DUF2802 domain-containing protein (PA1465) in Pseudomonas aeruginosa

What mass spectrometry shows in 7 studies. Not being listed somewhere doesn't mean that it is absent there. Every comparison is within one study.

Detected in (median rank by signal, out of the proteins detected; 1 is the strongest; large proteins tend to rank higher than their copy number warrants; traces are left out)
- cultured cells (Pseudomonas aeruginosa with Pseudomonas phage WCHPA-P1) | no. 2200 of 3400 (1 study)
- cultured cells | no. 2600 of 3900 (3 studies, 2500 to 2800)

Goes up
- carbenicillin (4 h) vs untreated 4 h control, in Pseudomonas aeruginosa clinical isolate LESB58 grown in cation-adjusted Mueller-Hinton broth: 2× (n=4)

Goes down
- hydrogen peroxide (2 h) vs untreated 2 h control, in Pseudomonas aeruginosa clinical isolate LESB58 grown in cation-adjusted Mueller-Hinton broth: 2.8× (n=4)
- oxaborole-resistant mutant 11 vs wild type, in Pseudomonas aeruginosa cultured in LB medium to early stationary phase: 1.8× (n=4)

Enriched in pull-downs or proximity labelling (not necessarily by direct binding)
- heme probe IW39 vs DMSO, cells grown in minimal medium, in probe-labelled, biotin-enriched proteins from Pseudomonas aeruginosa PAO1 cells: 2.2× (n=4)
- 20 µM D3 probe enrichment vs DMSO, in streptavidin enrichments of D3 probe-labelled proteins from Pseudomonas aeruginosa PAO1 cells: 2.1× (n=4)
- 50 µM D3 probe enrichment vs DMSO, in streptavidin enrichments of D3 probe-labelled proteins from Pseudomonas aeruginosa PAO1 cells: 2.7× (n=4)
- 100 µM D3 probe enrichment vs DMSO, in streptavidin enrichments of D3 probe-labelled proteins from Pseudomonas aeruginosa PAO1 cells: 3.2× (n=4)